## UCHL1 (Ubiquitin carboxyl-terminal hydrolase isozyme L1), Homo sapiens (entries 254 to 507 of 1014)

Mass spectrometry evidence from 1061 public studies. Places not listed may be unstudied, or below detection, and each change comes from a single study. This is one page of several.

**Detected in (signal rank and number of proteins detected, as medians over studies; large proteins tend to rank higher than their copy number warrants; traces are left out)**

HEK293T cells; rank 250 of 5100 (48 studies, middle half 160 to 400)
embryo; rank 120 of 1200 (1 study)
HFFF2 cells (Homo sapiens with Human betaherpesvirus 5); rank 290 of 6800 (1 study)
vestibular schwannoma; rank 83 of 530 (1 study)
iPSC-derived midbrain progenitor cells; rank 300 of 6700 (1 study)
MSTO-211H spheroids; rank 69 of 360 (1 study)
GSC456 glioblastoma stem cells; rank 300 of 7000 (1 study)
CHLA-266 cells; rank 190 of 2700 (1 study)
lentoid bodies; rank 340 of 8700 (1 study)
PC-3 and PC-3M cells; rank 190 of 2600 (1 study)
iPSC-derived cardiomyocytes; rank 290 of 6000 (7 studies, 180 to 810)
internal thoracic artery endothelial cells; rank 200 of 3000 (1 study)
SKM-1 cells; rank 290 of 6000 (1 study)
BEAS-2B cells; rank 270 of 5100 (2 studies, 260 to 280)
LNCaP-abl cells; rank 160 of 1900 (1 study)
dermal fibroblasts; rank 280 of 5300 (10 studies, middle half 190 to 600)
meninges; rank 200 of 2800 (2 studies, 180 to 220)
trigeminal ganglion; rank 180 of 2300 (1 study)
trophoblast stem cells; rank 270 of 5200 (2 studies, 170 to 380)
iPSC-derived podocytes; rank 220 of 3400 (1 study)
cardiac fibroblasts; rank 220 of 3200 (2 studies, 200 to 240)
HPNE cells; rank 280 of 4900 (1 study)
skeletal muscle myotubes; rank 230 of 3400 (2 studies, 130 to 330)
Huh7 cells (Homo sapiens with MERS coronavirus); rank 330 of 6900 (1 study)
Huh7 cells; rank 340 of 7100 (10 studies, middle half 200 to 520)
HFFF-TERT fibroblasts (Homo sapiens with Human betaherpesvirus 5); rank 340 of 7000 (2 studies, 59 to 610)
brain microvascular endothelial cells; rank 280 of 4900 (5 studies, 190 to 520)
A549 cells (Homo sapiens with Influenza A virus); rank 340 of 7100 (4 studies, 150 to 800)
liver sinusoidal endothelial cells; rank 340 of 6800 (1 study)
bone marrow mesenchymal progenitor cells; rank 240 of 3500 (1 study)
tumor pericytes; rank 310 of 5600 (1 study)
brown adipocytes; rank 230 of 3100 (1 study)
dorsal subventricular zone; rank 120 of 770 (1 study)
iPSC-derived retinal pigment epithelium; rank 370 of 7600 (1 study)
Ewing sarcoma cells; rank 360 of 7300 (1 study)
A673 cells; rank 330 of 5900 (2 studies, 300 to 360)
teratoma; rank 260 of 3400 (1 study)
hepatic progenitor cells; rank 250 of 3400 (1 study)
Flp-In T-REx 293 cells; rank 400 of 8300 (1 study)
gingival fibroblasts (Homo sapiens with Human alphaherpesvirus 1); rank 320 of 5200 (1 study)
retinal pigment epithelium; rank 370 of 7100 (1 study)
glioblastoma stem cells; rank 240 of 2900 (2 studies, 36 to 450)
A549-hACE2 cells; rank 380 of 6700 (1 study)
HFF-1 cells (Homo sapiens with Human betaherpesvirus 5); rank 330 of 5100 (1 study)
iPSC-derived cardiac cells; rank 380 of 6800 (1 study)
NCI-H929 cells; rank 430 of 8500 (1 study)
ovary; rank 280 of 3600 (2 studies, 260 to 300)
left atrium; rank 340 of 5300 (1 study)
adrenal medulla; rank 230 of 2400 (1 study)
MEG-01 cells; rank 400 of 7300 (2 studies, 170 to 640)
NCH82 cells; rank 240 of 2600 (1 study)
bone marrow plasma cells; rank 340 of 4900 (2 studies)
CHME3 cells; rank 300 of 3800 (1 study)
iPSC-derived astrocytes; rank 400 of 6800 (4 studies, 13 to 1600)
iPSC-derived skeletal muscle cells; rank 170 of 1200 (1 study)
NCI-H23 cells; rank 360 of 5400 (2 studies, 220 to 510)
A549-hACE2 cells (Homo sapiens with Severe acute respiratory syndrome coronavirus 2); rank 410 of 6700 (1 study)
subcutaneous adipose tissue; rank 280 of 3100 (4 studies, 230 to 1100)
cultured cancer cells; rank 470 of 8300 (1 study)
hepatocyte-like cells; rank 300 of 3300 (1 study)
mesenchymal stem cells; rank 360 of 4800 (4 studies, 48 to 980)
iPSC-derived neuronal cells; rank 460 of 7600 (1 study)
C-33 A cells; rank 200 of 1400 (1 study)
Caco-2 cells; rank 360 of 4500 (5 studies, 180 to 1500)
astrocytes (Homo sapiens with Severe acute respiratory syndrome coronavirus 2); rank 400 of 5600 (1 study)
pancreatic duct-like organoids; rank 380 of 5200 (2 studies, 370 to 400)
midbrain organoids; rank 350 of 4400 (2 studies, 88 to 620)
brain capillary; rank 110 of 390 (1 study)
GAMG cells; rank 450 of 7000 (2 studies, 140 to 760)
induced hepatocytes; rank 420 of 5900 (1 study)
Tig120 fibroblasts; rank 320 of 3500 (1 study)
anterior lens capsule; rank 420 of 5500 (1 study)
HCCLM3 cells; rank 430 of 5800 (1 study)
SIG-M5 cells; rank 430 of 5800 (1 study)
maternal-fetal contact region; rank 200 of 1200 (1 study)
SeAx cells; rank 340 of 3500 (1 study)
CuFi-5 cells; rank 350 of 3700 (1 study)
HK-2 cells; rank 390 of 4600 (2 studies, 68 to 710)
medulla-derived Silk-Ovarioids; rank 140 of 580 (1 study)
bone marrow stromal cells; rank 310 of 2800 (2 studies, 180 to 440)
intracellular in epithelial cells (Pseudomonas aeruginosa with Homo sapiens); rank 390 of 4200 (1 study)
embryoid bodies; rank 510 of 7200 (1 study)
HMC3 cells; rank 540 of 8100 (2 studies, 410 to 680)
meningioma; rank 280 of 2100 (1 study)
medial ganglionic eminence; rank 170 of 760 (1 study)
renal proximal tubular epithelial cells (Homo sapiens with BK polyomavirus); rank 530 of 7500 (1 study)
kidney organoids; rank 380 of 3800 (2 studies, 180 to 570)
infrarenal aorta; rank 300 of 2300 (1 study)
HFFF-TERT fibroblasts (Homo sapiens with human cytomegalovirus); rank 470 of 5800 (1 study)
A-498 cells; rank 460 of 5300 (2 studies, 130 to 780)
stem cell-derived cardiomyocyte aggregates; rank 400 of 4000 (1 study)
renal proximal tubular epithelial cells; rank 550 of 7500 (1 study)
endothelial cells; rank 420 of 4300 (1 study)
fibroblasts; rank 480 of 5700 (6 studies, 140 to 1600)
A549 cells (Homo sapiens with Human adenovirus C serotype 5); rank 480 of 5600 (1 study)
menstrual blood-derived mesenchymal stem cells; rank 230 of 1300 (1 study)
seminal vesicle; rank 280 of 1800 (1 study)
iPS cells; rank 380 of 3400 (5 studies, 42 to 1200)
A2780 cells; rank 520 of 6100 (4 studies, 150 to 900)
BT-549 cells; rank 510 of 5900 (4 studies, 340 to 800)
iPSC-derived neural stem cells (Homo sapiens with Dengue virus); rank 260 of 1500 (1 study)
cardiac microtissue; rank 390 of 3300 (1 study)
786-O cells; rank 300 of 1900 (2 studies, 57 to 550)
sural nerve; rank 210 of 920 (1 study)
lateral ganglionic eminence; rank 200 of 770 (1 study)
KBM-7 cells; rank 620 of 7500 (1 study)
LS1034 cells; rank 630 of 7900 (1 study)
Caco-2 cells (Homo sapiens with Severe acute respiratory syndrome coronavirus 2); rank 510 of 5100 (4 studies, 200 to 950)
OPM-2 cells; rank 660 of 8100 (1 study)
right atrium; rank 540 of 5200 (2 studies, 500 to 570)
adipose-derived stem cells; rank 420 of 3100 (1 study)
urinary bladder; rank 520 of 4600 (1 study)
cortex-derived Silk-Ovarioids; rank 190 of 580 (1 study)
B-ALL cells; rank 340 of 1800 (1 study)
aortic valve; rank 490 of 3800 (1 study)
visceral adipose tissue; rank 380 of 2300 (3 studies, 310 to 410)
iPSC-derived neural stem cells; rank 310 of 1500 (1 study)
3D intestinal model; rank 270 of 1100 (1 study)
bone marrow mesenchymal stromal cells; rank 570 of 4800 (2 studies, 210 to 940)
KYSE-270 cells; rank 750 of 8300 (1 study)
olfactory neuroepithelial cells; rank 450 of 2900 (1 study)
skeletal muscle organoids; rank 260 of 920 (1 study)
BJ fibroblasts; rank 420 of 2500 (1 study)
astrocytes (Homo sapiens with Human immunodeficiency virus 1 with Severe acute respiratory syndrome coronavirus 2); rank 640 of 5600 (1 study)
myotubes; rank 520 of 3700 (2 studies, 380 to 670)
osteosarcoma cells; rank 730 of 7100 (1 study)
femoral artery; rank 530 of 3600 (1 study)
iPSC-derived endothelial cells; rank 730 of 6700 (1 study)
MDA-MB-415 cells; rank 570 of 4000 (1 study)
pancreatic tumor; rank 640 of 5100 (4 studies, 430 to 990)
microglia; rank 780 of 7200 (1 study)
EA.hy926 cells; rank 810 of 7900 (2 studies, 130 to 1500)
fibroblasts (Homo sapiens with Human betaherpesvirus 5); rank 760 of 6900 (1 study)
SK-HEP-1 cells; rank 570 of 3600 (1 study)
osteoblasts; rank 800 of 7100 (1 study)
MM6 cells; rank 730 of 5900 (1 study)
colon submucosa/wall; rank 520 of 3000 (1 study)
SF188 cells; rank 500 of 2800 (1 study)
AC16 cells (Homo sapiens with Severe acute respiratory syndrome coronavirus 2); rank 640 of 4400 (1 study)
podocytes; rank 500 of 2700 (2 studies, 88 to 920)
UM-UC-3 cells; rank 640 of 4100 (2 studies, 610 to 660)
Mono-Mac-6 cells; rank 770 of 6000 (1 study)
dermal microvascular endothelial cells; rank 810 of 6500 (1 study)
OV231 cells; rank 860 of 7200 (1 study)
mobilized peripheral blood CD34+ cells; rank 940 of 8300 (1 study)
LN-229 cells; rank 460 of 2000 (2 studies, 360 to 550)
SGBS preadipocytes; rank 530 of 2600 (1 study)
iPSC-derived neural stem cells (Homo sapiens with Zika virus); rank 400 of 1500 (1 study)
pancreatic tumor stroma; rank 470 of 1900 (1 study)
TIG-3 cells; rank 880 of 6700 (1 study)
iPSC-derived macrophages; rank 870 of 6400 (2 studies, 190 to 1600)
HFE145 cells; rank 540 of 2400 (1 study)
kidney cortex; rank 750 of 4600 (2 studies, 530 to 970)
ventricular zone; rank 560 of 2600 (1 study)
bone marrow mesenchymal stem cells; rank 700 of 4000 (3 studies, 22 to 870)
bronchoalveolar lavage fluid; rank 490 of 1900 (2 studies, 240 to 730)
adipocytes; rank 680 of 3700 (2 studies, 480 to 880)
testis; rank 700 of 3900 (2 studies, 630 to 770)
myospheres; rank 560 of 2500 (1 study)
H292 cells; rank 470 of 1700 (1 study)
HGEK-16 gingival keratinocytes (Homo sapiens with Aggregatibacter actinomycetemcomitans); rank 670 of 3300 (1 study)
cerebral arteries; rank 240 of 430 (1 study)
kidney perfusate; rank 210 of 310 (1 study)
3D intestinal model (Homo sapiens with Entamoeba histolytica); rank 420 of 1200 (1 study)
CD34+ hematopoietic stem/progenitor cells; rank 1000 of 7000 (1 study)
dental pulp; rank 360 of 870 (1 study)
HGEK-16 gingival keratinocytes (Homo sapiens with Aggregatibacter aphrophilus); rank 700 of 3300 (1 study)
soleus muscle; rank 830 of 4700 (2 studies, 590 to 1100)
glomeruli; rank 750 of 3800 (2 studies, 500 to 1000)
low-grade serous ovarian carcinoma cell lines; rank 910 of 5500 (1 study)
colon organoids; rank 1100 of 7500 (1 study)
kidney tubulointerstitium; rank 1100 of 6800 (1 study)
kidney; rank 720 of 3100 (8 studies, middle half 560 to 1200)
craniopharyngioma; rank 800 of 3600 (1 study)
HGEK-16 gingival keratinocytes (Homo sapiens with Aggregatibacter aphrophilus with Aggregatibacter actinomycetemcomitans); rank 770 of 3300 (1 study)
RD cells (Homo sapiens with Enterovirus A71); rank 690 of 2600 (1 study)
NCI-H292 cells; rank 610 of 2000 (1 study)
MO3.13 cells; rank 590 of 1800 (4 studies, 160 to 730)
AC16 cells; rank 1100 of 6500 (2 studies, 960 to 1300)
sperm; rank 890 of 4000 (7 studies, 380 to 1500)
HEK293T cells (Homo sapiens with Human immunodeficiency virus 2); rank 400 of 820 (1 study)
thoracic aorta; rank 1200 of 6800 (1 study)
placenta barrier model; rank 1200 of 7000 (1 study)
PEO1 cells; rank 1100 of 6300 (1 study)
liver spheroids; rank 1100 of 5900 (1 study)
skin tumor; rank 1200 of 6500 (1 study)
stem cell-derived cerebral organoids; rank 1100 of 5600 (1 study)
HGEK-16 gingival keratinocytes; rank 810 of 3100 (1 study)
SK-MEL-28 cells; rank 1500 of 11000 (1 study)
temporal artery; rank 960 of 4200 (1 study)
interventricular septum; rank 1100 of 5400 (1 study)
C-28/I2 cells; rank 920 of 3800 (1 study)
coronary artery; rank 450 of 880 (1 study)
exocrine pancreas parenchyma; rank 1200 of 5900 (1 study)
cancer cell lines; rank 1300 of 6900 (2 studies, 420 to 2100)
skeletal muscle fibers; rank 760 of 2400 (5 studies, 290 to 1400)
ovarian tumor; rank 1300 of 7300 (3 studies, 480 to 1800)
RH36 cells; rank 1000 of 4300 (1 study)
cerebrospinal fluid; rank 500 of 1000 (7 studies, 290 to 1000)
JeKo-1 cells; rank 1200 of 5500 (1 study)
left ventricle; rank 1100 of 5000 (5 studies, 870 to 1900)
sonicate fluid; rank 510 of 1000 (1 study)
SW1710 cells; rank 810 of 2500 (1 study)
adrenal gland; rank 1300 of 6300 (1 study)
lung; rank 1200 of 5300 (6 studies, 880 to 2100)
HEK293T cells (Homo sapiens with Human immunodeficiency virus 1); rank 470 of 800 (1 study)
skeletal muscle; rank 780 of 2100 (16 studies, middle half 610 to 1200)
epiretinal membrane; rank 570 of 1200 (1 study)
ascending colon; rank 800 of 2300 (1 study)
synovial membrane; rank 1400 of 7000 (1 study)
follicular fluid; rank 540 of 980 (1 study)
colon; rank 1200 of 4400 (7 studies, 560 to 2600)
lung tumor; rank 1200 of 4700 (5 studies, 1100 to 3200)
colon mucosa; rank 1100 of 3700 (4 studies, 600 to 1500)
Burkitt lymphoma tumor; rank 1300 of 4900 (1 study)
lung microvascular endothelial cells; rank 1200 of 4600 (1 study)
OVSAHO cells; rank 1300 of 5000 (1 study)
breast; rank 1400 of 5900 (3 studies, 980 to 1900)
tumor; rank 1400 of 6200 (1 study)
olfactory mucosa; rank 1100 of 3300 (1 study)
intestine; rank 860 of 2200 (1 study)
HMEC-1 cells; rank 1100 of 3300 (1 study)
HFF cells infected with parasites (Toxoplasma gondii with Homo sapiens); rank 1200 of 4000 (1 study)
left atrial appendage; rank 880 of 2200 (1 study)
type 1 skeletal muscle fibers; rank 830 of 1900 (1 study)
skin; rank 1100 of 3400 (9 studies, middle half 900 to 1800)
intrahepatic cholangiocarcinoma cell lines; rank 990 of 2700 (1 study)
prostate; rank 970 of 2500 (3 studies, 670 to 2300)
glomerulus; rank 830 of 1800 (3 studies, 520 to 840)
iris; rank 1000 of 2800 (1 study)
exocrine pancreas; rank 1600 of 6700 (1 study)
nucleus pulposus; rank 570 of 830 (1 study)
oral squamous cell carcinoma tissue; rank 820 of 1700 (1 study)
ileum; rank 1200 of 3500 (1 study)
urine; rank 910 of 2100 (2 studies, 860 to 970)
dermal interstitial fluid; rank 710 of 1300 (1 study)
lymph node perfusate; rank 770 of 1500 (1 study)
ovarian carcinoma; rank 1300 of 4400 (1 study)
carotid atherosclerotic plaque; rank 1100 of 3000 (2 studies, 770 to 1500)
jejunal mucosa; rank 1600 of 6400 (1 study)
Huh7 cells (Homo sapiens with Severe acute respiratory syndrome coronavirus 2); rank 1600 of 5900 (2 studies, 230 to 2900)
fibroblastic foci; rank 1100 of 2700 (1 study)
dermal lymphatic endothelial cells; rank 1400 of 4600 (1 study)
pancreatic stroma; rank 930 of 2000 (1 study)
pancreas; rank 1500 of 5500 (4 studies, 660 to 2800)
type 2 skeletal muscle fibers; rank 930 of 1900 (1 study)
right atrial appendage; rank 1300 of 3900 (1 study)
monocyte-derived macrophages; rank 1300 of 3900 (6 studies, 710 to 1900)
HPDE cells; rank 1100 of 2500 (1 study)
myocardium; rank 1700 of 6000 (1 study)
cardiac organoids; rank 1600 of 5200 (2 studies)
bronchial epithelial cells; rank 1600 of 5500 (1 study)
muscle-tendon tissue; rank 1200 of 3000 (1 study)
proximal tubular epithelial cells; rank 1800 of 6400 (1 study)